## Equus caballus Calcium/calmodulin dependent protein kinase ID (CAMK1D)

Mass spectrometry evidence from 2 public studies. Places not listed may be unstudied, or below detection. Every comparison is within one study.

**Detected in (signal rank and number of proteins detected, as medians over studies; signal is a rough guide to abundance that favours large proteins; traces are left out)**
myofibroblasts: #1900 of 3200 (1 study)
superficial digital flexor tendon: #2400 of 4600 (1 study)
common digital extensor tendon: #2300 of 3800 (1 study)
deep digital flexor tendon: #2600 of 3900 (1 study)